**Human plasma lipids 2 hours after a gamma-linolenic acid-rich meal versus a control fat meal**

The same healthy volunteers ate, on separate days, a meal made with borage oil and one made with a control blend of corn, safflower, sunflower and olive oils. Borage oil is rich in gamma-linolenic acid (GLA, 18:3n-6). Plasma taken 2 h after each meal was compared by reversed-phase LC-MS in positive ion mode, so shared postprandial changes cancel out and what remains reflects the type of fat.

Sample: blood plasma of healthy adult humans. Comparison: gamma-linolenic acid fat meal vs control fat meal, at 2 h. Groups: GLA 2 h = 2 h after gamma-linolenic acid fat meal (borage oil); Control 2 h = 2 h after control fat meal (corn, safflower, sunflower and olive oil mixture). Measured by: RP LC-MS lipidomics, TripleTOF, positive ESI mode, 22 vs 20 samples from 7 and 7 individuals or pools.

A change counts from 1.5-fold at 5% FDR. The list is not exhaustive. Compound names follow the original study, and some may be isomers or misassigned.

Of 257 compounds compared, 20 were higher and none lower in “GLA 2 h” than in “Control 2 h”.

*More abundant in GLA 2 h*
metabolite	fold_change	consistent_replicates
TG 54:9	130x	22/22
TG 54:8	110x	22/22
TG 48:6	53x	22/22
TG 64:4	21x	22/22
TG 58:4	20x	22/22
TG 60:5	13x	22/22
TG 64:3	13x	22/22
TG 60:6	12x	22/22
TG 62:4	9.4x	22/22
TG 58:5	7.7x	22/22
TG 60:4	7.6x	22/22
TG 56:10	7.3x	22/22
TG 52:6	7.2x	22/22
TG 54:7	6.9x	22/22
TG 46:5	6.7x	22/22
TG 62:3	5.2x	22/22
DG 36:6	5x	22/22
TG 48:5	4.9x	22/22
DG 36:5	3.3x	22/22
TG 58:6	2.8x	22/22

The lipids higher after borage oil are mainly triacylglycerols, led by the highly unsaturated TG 54:9 and TG 54:8, along with DG 36:6 and DG 36:5. These compositions fit glycerolipids carrying GLA chains. Long species such as TG 58:4 and TG 64:4 also rise, possibly reflecting other long-chain fatty acids present in borage oil. The 22 and 20 samples per group are repeat test days from 7 individuals, not independent people.